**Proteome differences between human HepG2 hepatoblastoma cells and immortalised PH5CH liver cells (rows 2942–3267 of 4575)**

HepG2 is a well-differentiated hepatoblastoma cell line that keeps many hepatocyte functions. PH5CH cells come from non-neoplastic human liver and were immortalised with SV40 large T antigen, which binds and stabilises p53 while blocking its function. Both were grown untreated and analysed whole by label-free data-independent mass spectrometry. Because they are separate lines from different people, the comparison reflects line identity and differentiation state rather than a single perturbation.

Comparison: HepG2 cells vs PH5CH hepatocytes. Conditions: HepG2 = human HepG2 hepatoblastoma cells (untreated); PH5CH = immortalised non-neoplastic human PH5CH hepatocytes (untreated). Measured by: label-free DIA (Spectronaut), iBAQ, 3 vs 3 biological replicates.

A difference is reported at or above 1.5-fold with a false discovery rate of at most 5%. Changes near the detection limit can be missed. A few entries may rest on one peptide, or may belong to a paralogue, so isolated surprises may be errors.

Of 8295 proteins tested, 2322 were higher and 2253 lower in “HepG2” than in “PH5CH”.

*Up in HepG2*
Fatty acid CoA ligase Acsl3 (ACSL3): 2.1-fold; Krueppel-like factor 3 (KLF3): 2.1-fold; Regulation of nuclear pre-mRNA domain-containing protein 1B (RPRD1B): 2.1-fold; E3 ubiquitin-protein ligase RNF113A (RNF113A): 2.1-fold; ATP-dependent RNA helicase DDX55 (DDX55): 2.1-fold; Magnesium-dependent phosphatase 1 (MDP1): 2.1-fold; ATP synthase F(1) complex subunit alpha, mitochondrial (ATP5F1A): 2.1-fold; U3 small nucleolar RNA-interacting protein 2 (RRP9): 2.1-fold; Thioredoxin-like protein 4A (TXNL4A): 2.1-fold; Syndecan-2 (SDC2): 2.1-fold; NADH dehydrogenase [ubiquinone] 1 beta subcomplex subunit 10 (NDUFB10): 2.1-fold; Large ribosomal subunit protein mL38 (MRPL38): 2.1-fold; Cytochrome b-c1 complex subunit 2, mitochondrial (UQCRC2): 2.1-fold; Trafficking protein particle complex subunit 4 (TRAPPC4): 2.1-fold; DDRGK domain-containing protein 1 (DDRGK1): 2.1-fold; EPM2A-interacting protein 1 (EPM2AIP1): 2.1-fold; Exostosin-2 (EXT2): 2.1-fold; Protein AATF (AATF): 2.1-fold; Large ribosomal subunit protein mL62 (MRPL58): 2.1-fold; Tudor domain-containing protein 7 (TDRD7): 2.1-fold.
Xylosyltransferase 2 (XYLT2): 2.1-fold; Mannosyl-oligosaccharide 1,2-alpha-mannosidase IB (MAN1A2): 2.1-fold; Scavenger receptor class B member 1 (SCARB1): 2.1-fold; Iron-sulfur cluster assembly factor IBA57, mitochondrial (IBA57): 2.1-fold; NADH dehydrogenase [ubiquinone] iron-sulfur protein 8, mitochondrial (NDUFS8): 2.1-fold; WD repeat-containing protein 43 (WDR43): 2.1-fold; 2-oxoisovalerate dehydrogenase subunit alpha, mitochondrial (BCKDHA): 2.1-fold; Ubiquitin carboxyl-terminal hydrolase 3 (USP3): 2.1-fold; Alpha-ketoglutarate-dependent dioxygenase FTO (FTO): 2.1-fold; Inositol monophosphatase 2 (IMPA2): 2.1-fold; Large ribosomal subunit protein mL42 (MRPL42): 2.1-fold; Golgi reassembly-stacking protein 2 (GORASP2): 2.1-fold; F-box/LRR-repeat protein 20 (FBXL20): 2.1-fold; Chromodomain-helicase-DNA-binding protein 2 (CHD2): 2.1-fold; THUMP domain-containing protein 1 (THUMPD1): 2.1-fold; Calcium-responsive transactivator (SS18L1): 2.1-fold; 5'-nucleotidase domain-containing protein 1 (NT5DC1): 2.1-fold; Probable N-acetyltransferase 14 (NAT14): 2.1-fold; Peroxiredoxin-2 (PRDX2): 2.1-fold; Myeloid-derived growth factor (MYDGF): 2.1-fold.
Echinoderm microtubule-associated protein-like 2 (EML2): 2.1-fold; Lactase/phlorizin hydrolase (LCT): 2.1-fold; Large ribosomal subunit protein bL28m (MRPL28): 2.1-fold; Succinate dehydrogenase cytochrome b560 subunit, mitochondrial (SDHC): 2.1-fold; Protein PET117 homolog, mitochondrial (PET117): 2.1-fold; Elongator complex protein 2 (ELP2): 2.1-fold; cAMP-dependent protein kinase type II-alpha regulatory subunit (PRKAR2A): 2.1-fold; Adipocyte plasma membrane-associated protein (APMAP): 2.1-fold; Conserved oligomeric Golgi complex subunit 8 (COG8): 2.1-fold; Insulin-like growth factor 2 mRNA-binding protein 2 (IGF2BP2): 2.1-fold; Serine/arginine-rich splicing factor 4 (SRSF4): 2.1-fold; Probable ATP-dependent RNA helicase DDX28 (DDX28): 2.1-fold; Syndecan-1 (SDC1): 2.1-fold; Breast cancer metastasis-suppressor 1-like protein (BRMS1L): 2.1-fold; Palmitoyl-protein thioesterase 1 (PPT1): 2.1-fold; Cytochrome c oxidase assembly factor 1 homolog (COA1): 2.1-fold; Protein C3orf33 (C3orf33): 2.1-fold; GH3 domain-containing protein (GHDC): 2.1-fold; Dol-P-Man:Man(7)GlcNAc(2)-PP-Dol alpha-1,6-mannosyltransferase (ALG12): 2.1-fold; Spectrin beta chain, non-erythrocytic 1 (SPTBN1): 2.1-fold.
Small ribosomal subunit protein uS3m (MRPS24): 2.1-fold; DDB1- and CUL4-associated factor 8 (DCAF8): 2.1-fold; Peptidyl-prolyl cis-trans isomerase F, mitochondrial (PPIF): 2.1-fold; Ras-related protein Rab-2B (RAB2B): 2.1-fold; Elongation factor Tu, mitochondrial (TUFM): 2.1-fold; Ethylmalonyl-CoA decarboxylase (ECHDC1): 2.1-fold; Mucin-19 (MUC19): 2.1-fold; Peroxisomal acyl-coenzyme A oxidase 3 (ACOX3): 2.1-fold; Receptor-type tyrosine-protein phosphatase F (PTPRF): 2.1-fold; Grancalcin (GCA): 2.1-fold; Lysocardiolipin acyltransferase 1 (LCLAT1): 2.1-fold; ATP synthase F(1) complex subunit beta, mitochondrial (ATP5F1B): 2.1-fold; Cell surface hyaluronidase CEMIP2 (CEMIP2): 2.1-fold; ATP synthase mitochondrial F1 complex assembly factor 2 (ATPAF2): 2.1-fold; Transmembrane protein 51 (TMEM51): 2.1-fold; Endonuclease G, mitochondrial (ENDOG): 2.1-fold; Copper homeostasis protein cutC homolog (CUTC): 2.1-fold; Ras-related protein Rab-1A (RAB1A): 2.1-fold; Krueppel-like factor 13 (KLF13): 2.1-fold; Large ribosomal subunit protein uL30m (MRPL30): 2.1-fold.
Sedoheptulokinase (SHPK): 2.1-fold; Very-long-chain (3R)-3-hydroxyacyl-CoA dehydratase 3 (HACD3): 2-fold; Retinol dehydrogenase 14 (RDH14): 2-fold; Shootin-1 (SHTN1): 2-fold; Lysosomal acid lipase/cholesteryl ester hydrolase (LIPA): 2-fold; Ran-binding protein 9 (RANBP9): 2-fold; Succinate--CoA ligase [GDP-forming] subunit beta, mitochondrial (SUCLG2): 2-fold; BEN domain-containing protein 3 (BEND3): 2-fold; Bifunctional coenzyme A synthase (COASY): 2-fold; mRNA (2'-O-methyladenosine-N(6)-)-methyltransferase (PCIF1): 2-fold; HLA class I histocompatibility antigen, C alpha chain (HLA-C): 2-fold; Transcription intermediary factor 1-alpha (TRIM24): 2-fold; Nucleoporin p58/p45 (NUP58): 2-fold; Mitochondrial tRNA methylthiotransferase CDK5RAP1 (CDK5RAP1): 2-fold; Zinc finger CCCH-type with G patch domain-containing protein (ZGPAT): 2-fold; Galactokinase (GALK1): 2-fold; U3 small nucleolar RNA-associated protein 6 homolog (UTP6): 2-fold; HIG1 domain family member 2A, mitochondrial (HIGD2A): 2-fold; [Pyruvate dehydrogenase (acetyl-transferring)] kinase isozyme 2, mitochondrial (PDK2): 2-fold; Lipopolysaccharide-responsive and beige-like anchor protein (LRBA): 2-fold.
Bifunctional 3'-phosphoadenosine 5'-phosphosulfate synthase 1 (PAPSS1): 2-fold; Leucine-rich repeat-containing protein 1 (LRRC1): 2-fold; Squalene synthase (FDFT1): 2-fold; tRNA-specific adenosine deaminase 2 (ADAT2): 2-fold; BTB/POZ domain-containing protein KCTD21 (KCTD21): 2-fold; RNA-binding protein Raly (RALY): 2-fold; Peroxisomal biogenesis factor 3 (PEX3): 2-fold; Cytochrome c oxidase subunit 2 (MT-CO2): 2-fold; Gamma-glutamyl hydrolase (GGH): 2-fold; Rab9 effector protein with kelch motifs (RABEPK): 2-fold; Cytochrome b-245 light chain (CYBA): 2-fold; Aldehyde dehydrogenase family 3 member A2 (ALDH3A2): 2-fold; Egl nine homolog 1 (EGLN1): 2-fold; ADP/ATP translocase 1 (SLC25A4): 2-fold; Tryptophan--tRNA ligase, cytoplasmic (WARS1): 2-fold; Kinesin-like protein KIF16B (KIF16B): 2-fold; Protein RRP5 homolog (PDCD11): 2-fold; Golgi reassembly-stacking protein 1 (GORASP1): 2-fold; Keratin, type II cytoskeletal 8 (KRT8): 2-fold; Delta(14)-sterol reductase TM7SF2 (TM7SF2): 2-fold.
Cold-inducible RNA-binding protein (CIRBP): 2-fold; Pyruvate dehydrogenase E1 component subunit beta, mitochondrial (PDHB): 2-fold; Ubiquinone biosynthesis protein COQ9, mitochondrial (COQ9): 2-fold; Etoposide-induced protein 2.4 homolog (EI24): 2-fold; Calcium-binding and coiled-coil domain-containing protein 2 (CALCOCO2): 2-fold; Polyphosphoinositide phosphatase (FIG4): 2-fold; Nucleolar protein 10 (NOL10): 2-fold; Ras-related protein Rab-6A (RAB6A): 2-fold; ADP-ribosylation factor 4 (ARF4): 2-fold; Protein-glucosylgalactosylhydroxylysine glucosidase (PGGHG): 2-fold; DNA topoisomerase 2-beta (TOP2B): 2-fold; Clusterin (CLU): 2-fold; E3 ubiquitin-protein ligase HACE1 (HACE1): 2-fold; G-protein coupled receptor family C group 5 member C (GPRC5C): 2-fold; Ubiquitin carboxyl-terminal hydrolase 4 (USP4): 2-fold; Endoplasmic reticulum transmembrane helix translocase (ATP13A1): 2-fold; Transmembrane 9 superfamily member 2 (TM9SF2): 2-fold; Transmembrane emp24 domain-containing protein 4 (TMED4): 2-fold; tRNA (cytosine(38)-C(5))-methyltransferase (TRDMT1): 2-fold; Heterogeneous nuclear ribonucleoprotein L-like (HNRNPLL): 2-fold.
Mitochondrial fission factor (MFF): 2-fold; Metaxin-1 (MTX1): 2-fold; Signal peptide peptidase (HM13): 2-fold; MICOS complex subunit MIC27 (APOOL): 2-fold; Reticulophagy regulator 3 (RETREG3): 2-fold; Ribosome biogenesis protein NOP53 (NOP53): 2-fold; Small ribosomal subunit protein uS5m (MRPS5): 2-fold; Poly(A)-specific ribonuclease PARN (PARN): 2-fold; Caspase-8 (CASP8): 2-fold; Protein FAM133B (FAM133B): 2-fold; Acyl-coenzyme A thioesterase MBLAC2 (MBLAC2): 2-fold; FAST kinase domain-containing protein 1, mitochondrial (FASTKD1): 2-fold; Large ribosomal subunit protein bL27m (MRPL27): 2-fold; DnaJ homolog subfamily C member 11 (DNAJC11): 2-fold; Myotubularin-related protein 12 (MTMR12): 2-fold; AT-rich interactive domain-containing protein 1B (ARID1B): 2-fold; Translation initiation factor eIF2B subunit delta (EIF2B4): 2-fold; NADH dehydrogenase [ubiquinone] 1 beta subcomplex subunit 3 (NDUFB3): 2-fold; Cerebellar degeneration-related protein 2 (CDR2): 2-fold; Large ribosomal subunit protein mL39 (MRPL39): 2-fold.
Oxysterol-binding protein-related protein 10 (OSBPL10): 2-fold; Type 1 phosphatidylinositol 4,5-bisphosphate 4-phosphatase (PIP4P1): 2-fold; Malate dehydrogenase, cytoplasmic (MDH1): 2-fold.

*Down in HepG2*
MHC class II regulatory factor RFX1 (RFX1): 2.1-fold; E3 ubiquitin-protein ligase RFWD3 (RFWD3): 2.1-fold; Protein Wiz (WIZ): 2.1-fold; Zinc finger protein 724 (ZNF724): 2.1-fold; Transcription factor JunD (JUND): 2.1-fold; Metalloproteinase inhibitor 1 (TIMP1): 2.1-fold; Bone marrow stromal antigen 2 (BST2): 2.1-fold; Importin subunit alpha-5 (KPNA1): 2.1-fold; Deubiquitinating protein VCPIP1 (VCPIP1): 2.1-fold.
Host cell factor 2 (HCFC2): 2.1-fold; Glycogen synthase kinase-3 beta (GSK3B): 2.1-fold; Spermatogenesis-associated serine-rich protein 2 (SPATS2): 2.1-fold; ATP-dependent translocase ABCB1 (ABCB1): 2.1-fold; Calcyclin-binding protein (CACYBP): 2.1-fold; Protein unc-93 homolog B1 (UNC93B1): 2.1-fold; Plastin-1 (PLS1): 2.1-fold; Chromosome transmission fidelity protein 8 homolog (CHTF8): 2.1-fold; Transferrin receptor protein 1 (TFRC): 2.1-fold.
Transducin-like enhancer protein 3 (TLE3): 2.1-fold; E3 SUMO-protein ligase NSE2 (NSMCE2): 2.1-fold; tRNA (carboxymethyluridine(34)-5-O)-methyltransferase ALKBH8 (ALKBH8): 2.1-fold; SH2 domain-containing adapter protein B (SHB): 2.1-fold; Jupiter microtubule associated homolog 1 (JPT1): 2.1-fold; Protein PALS1 (PALS1): 2.1-fold; Scavenger receptor cysteine-rich type 1 protein M160 (CD163L1): 2.1-fold; Aurora kinase A (AURKA): 2.1-fold; Acyl-CoA (8-3)-desaturase (FADS1): 2.1-fold.
Plasmanylethanolamine desaturase 1 (PEDS1): 2.1-fold; Phospholipid transfer protein (PLTP): 2.1-fold; POTE ankyrin domain family member I (POTEI): 2.1-fold; ATPase family AAA domain-containing protein 5 (ATAD5): 2.1-fold; Endoribonuclease YbeY (YBEY): 2.1-fold; AMMECR1-like protein (AMMECR1L): 2.1-fold; Dynein light chain roadblock-type 1 (DYNLRB1): 2.1-fold; Protein NEDD1 (NEDD1): 2.1-fold; Adaptin ear-binding coat-associated protein 2 (NECAP2): 2.1-fold.
Cleavage stimulation factor subunit 2 tau variant (CSTF2T): 2.1-fold; DNA primase small subunit (PRIM1): 2.1-fold; SHC-transforming protein 1 (SHC1): 2.1-fold; Protein mono-ADP-ribosyltransferase PARP12 (PARP12): 2.1-fold; Protein FAM50A (FAM50A): 2.1-fold; Arpin (ARPIN): 2.1-fold; EF-hand domain-containing protein D2 (EFHD2): 2.1-fold; Nuclear receptor-binding protein (NRBP1): 2.1-fold; Glycerol-3-phosphate acyltransferase 4 (GPAT4): 2.1-fold.
Reticulocalbin-1 (RCN1): 2.1-fold; Amyloid-beta precursor protein (APP): 2.1-fold; Glutamate receptor 3 (GRIA3): 2.1-fold; Acylphosphatase-1 (ACYP1): 2.1-fold; Glucosidase 2 subunit beta (PRKCSH): 2.1-fold; Equilibrative nucleoside transporter 1 (SLC29A1): 2.1-fold; Methionine aminopeptidase 2 (METAP2): 2.1-fold; Protein-tyrosine sulfotransferase 2 (TPST2): 2.1-fold; M-phase phosphoprotein 8 (MPHOSPH8): 2.1-fold.
N-acetylglucosamine-6-sulfatase (GNS): 2.1-fold; Mediator of RNA polymerase II transcription subunit 4 (MED4): 2.1-fold; TLE family member 5 (TLE5): 2.1-fold; Transcriptional repressor p66-beta (GATAD2B): 2.1-fold; Ras-related protein Rab-22A (RAB22A): 2.1-fold; Prostaglandin reductase 2 (PTGR2): 2.1-fold; Secernin-3 (SCRN3): 2.1-fold; E3 ubiquitin-protein ligase BRE1B (RNF40): 2.1-fold; RNA polymerase II elongation factor ELL (ELL): 2.1-fold.
Molybdopterin synthase sulfur carrier subunit (MOCS2): 2.1-fold; NFX1-type zinc finger-containing protein 1 (ZNFX1): 2.1-fold; snRNA-activating protein complex subunit 5 (SNAPC5): 2.1-fold; Cytoplasmic aconitate hydratase (ACO1): 2.1-fold; Cytochrome P450 2S1 (CYP2S1): 2.1-fold; Cytospin-A (SPECC1L): 2.1-fold; TGF-beta-activated kinase 1 and MAP3K7-binding protein 2 (TAB2): 2.1-fold; Cofilin-1 (CFL1): 2.1-fold; Golgi phosphoprotein 3-like (GOLPH3L): 2.1-fold.
Myeloid leukemia factor 2 (MLF2): 2.1-fold; Calponin-2 (CNN2): 2-fold; Enhancer of rudimentary homolog (ERH): 2-fold; Zinc finger ZZ-type and EF-hand domain-containing protein 1 (ZZEF1): 2-fold; Chromobox protein homolog 3 (CBX3): 2-fold; Protein FAM234B (FAM234B): 2-fold; Jupiter microtubule associated homolog 2 (JPT2): 2-fold; Influenza virus NS1A-binding protein (IVNS1ABP): 2-fold; Centromere-associated protein E (CENPE): 2-fold.
Cold shock domain-containing protein E1 (CSDE1): 2-fold; Ribose-phosphate pyrophosphokinase 2 (PRPS2): 2-fold; Tudor and KH domain-containing protein (TDRKH): 2-fold; Tyrosine-protein phosphatase non-receptor type 9 (PTPN9): 2-fold; Poly(ADP-ribose) glycohydrolase (PARG): 2-fold; Double-stranded RNA-binding protein Staufen homolog 2 (STAU2): 2-fold; Cyclin-T1 (CCNT1): 2-fold; PRKC apoptosis WT1 regulator protein (PAWR): 2-fold; Dynactin subunit 3 (DCTN3): 2-fold.
Mpv17-like protein 2 (MPV17L2): 2-fold; Bromodomain-containing protein 9 (BRD9): 2-fold; Mitochondrial import inner membrane translocase subunit Tim9 (TIMM9): 2-fold; Hypoxanthine-guanine phosphoribosyltransferase (HPRT1): 2-fold; Anion exchange protein 2 (SLC4A2): 2-fold; DNA topoisomerase 3-alpha (TOP3A): 2-fold; Deoxyhypusine synthase (DHPS): 2-fold; Cysteine-rich protein 2 (CRIP2): 2-fold; Serine protease FAM111B (FAM111B): 2-fold.
DNA-directed RNA polymerase III subunit RPC7 (POLR3G): 2-fold; Ubiquilin-2 (UBQLN2): 2-fold; 14-3-3 protein epsilon (YWHAE): 2-fold; Zinc finger protein 574 (ZNF574): 2-fold; Ferritin heavy chain (FTH1): 2-fold; Flap endonuclease 1 (FEN1): 2-fold; LysM and putative peptidoglycan-binding domain-containing protein 1 (LYSMD1): 2-fold; Ataxin-3 (ATXN3): 2-fold; Microtubule-associated protein 1B (MAP1B): 2-fold.
Ubiquitin-like modifier-activating enzyme ATG7 (ATG7): 2-fold; Peptidyl-prolyl cis-trans isomerase FKBP8 (FKBP8): 2-fold; Mitogen-activated protein kinase kinase kinase kinase 5 (MAP4K5): 2-fold; BRISC complex subunit Abraxas 2 (ABRAXAS2): 2-fold; Abasic site processing protein HMCES (HMCES): 2-fold; Solute carrier family 12 member 2 (SLC12A2): 2-fold; Cytoskeleton-associated protein 2-like (CKAP2L): 2-fold; Serine/threonine-protein kinase WNK1 (WNK1): 2-fold; Exocyst complex component 6 (EXOC6): 2-fold.
Nesprin-2 (SYNE2): 2-fold; Zinc finger protein 281 (ZNF281): 2-fold; Elongator complex protein 5 (ELP5): 2-fold; U6 snRNA-associated Sm-like protein LSm8 (LSM8): 2-fold; Tubulin-folding cofactor B (TBCB): 2-fold; DNA replication licensing factor MCM3 (MCM3): 2-fold; COMM domain-containing protein 10 (COMMD10): 2-fold; Alpha-centractin (ACTR1A): 2-fold; Dipeptidyl peptidase 8 (DPP8): 2-fold.
La-related protein 4 (LARP4): 2-fold; Tubby-related protein 3 (TULP3): 2-fold; Filamin-A (FLNA): 2-fold; Fibulin-1 (FBLN1): 2-fold; Cytosolic iron-sulfur assembly component 3 (CIAO3): 2-fold; Runt-related transcription factor 1 (RUNX1): 2-fold; Endophilin-B2 (SH3GLB2): 2-fold; SLIT-ROBO Rho GTPase-activating protein 2 (SRGAP2): 2-fold; A-kinase anchor protein 10, mitochondrial (AKAP10): 2-fold.
Prefoldin subunit 4 (PFDN4): 2-fold; Tensin-3 (TNS3): 2-fold; Trinucleotide repeat-containing gene 6A protein (TNRC6A): 2-fold; Small ubiquitin-related modifier 2 (SUMO2): 2-fold; Protein enabled homolog (ENAH): 2-fold; Transcription factor E2F4 (E2F4): 2-fold; Plasma protease C1 inhibitor (SERPING1): 2-fold; Sodium-coupled neutral amino acid symporter 1 (SLC38A1): 2-fold; Calcium release-activated calcium channel protein 1 (ORAI1): 2-fold.
BAG family molecular chaperone regulator 4 (BAG4): 2-fold; Neuroblast differentiation-associated protein AHNAK (AHNAK): 2-fold; 26S proteasome non-ATPase regulatory subunit 9 (PSMD9): 2-fold; E3 ubiquitin-protein ligase CHIP (STUB1): 2-fold; Mesoderm-specific transcript homolog protein (MEST): 2-fold; Thioredoxin domain-containing protein 9 (TXNDC9): 2-fold; Replication factor C subunit 2 (RFC2): 2-fold; eIF5-mimic protein 1 (BZW2): 2-fold; BRCA1-associated RING domain protein 1 (BARD1): 2-fold.
Ral guanine nucleotide dissociation stimulator-like 2 (RGL2): 2-fold; Transcription initiation factor TFIID subunit 8 (TAF8): 2-fold; Geminin (GMNN): 2-fold; Ryanodine receptor 3 (RYR3): 2-fold; Mediator of RNA polymerase II transcription subunit 31 (MED31): 2-fold; Synaptobrevin homolog YKT6 (YKT6): 2-fold; Transmembrane protein 237 (TMEM237): 2-fold; Peregrin (BRPF1): 2-fold; DnaJ homolog subfamily C member 9 (DNAJC9): 2-fold.
Actin, cytoplasmic 1 (ACTB): 2-fold.